AIG2A (Protein AIG2 A) in Arabidopsis thaliana

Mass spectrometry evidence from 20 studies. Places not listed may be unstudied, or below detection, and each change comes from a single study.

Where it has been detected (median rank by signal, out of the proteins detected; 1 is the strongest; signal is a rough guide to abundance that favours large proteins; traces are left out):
- cultured cells  #880 of 3100 (2 studies, 360 to 1400)
- whole plant  #1700 of 4900 (3 studies, 940 to 2900)
- leaf epidermis  #1800 of 3700 (1 study)
- leaf epidermis (Arabidopsis thaliana with Fusarium graminearum)  #2000 of 3600 (1 study)
- leaf  #1800 of 3100 (4 studies, 1800 to 2100)
- cell suspension culture  #2300 of 4800 (1 study)
- seedling  #3200 of 5800 (5 studies, 980 to 4200)

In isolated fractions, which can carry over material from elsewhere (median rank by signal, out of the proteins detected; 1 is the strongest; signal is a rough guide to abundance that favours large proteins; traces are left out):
- cell suspension culture, soluble fraction  #1500 of 6000 (1 study)

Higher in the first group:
- pNHP1 line vs wild type [leaves of 28-day-old Arabidopsis thaliana plants]: 1.7-fold (n=3)
- pNHP2 line vs wild type [leaves of 28-day-old Arabidopsis thaliana plants]: 2-fold (n=3)
- 72 h white light vs 0 h (etiolated) [whole seedlings of Arabidopsis thaliana Col-0 grown 3 days in the dark]: 1.8-fold (n=3)
- 96 h white light vs 0 h (etiolated) [whole seedlings of Arabidopsis thaliana Col-0 grown 3 days in the dark]: 1.8-fold (n=3)
- snap33-1 mutant vs wild type [12-day-old Arabidopsis thaliana seedlings]: 5-fold (n=3)
- var1-1 mutant vs wild type, under cold stress at 12 °C [whole Arabidopsis thaliana plants]: quantified only in var1 cold (n=3)
- nitrogen starvation vs control with nitrogen [Arabidopsis thaliana Col-0 plants]: 3-fold (n=4)
- nitrogen starvation vs control with nitrogen, in atg5 knockout [Arabidopsis thaliana plants]: 3.7-fold (n=4)
- nitrogen starvation vs control with nitrogen, in atg7 knockout [Arabidopsis thaliana plants]: 2.8-fold (n=4)
- nitrogen starvation vs control with nitrogen, in atg8 nine-gene mutant [Arabidopsis thaliana plants]: 1.8-fold (n=4)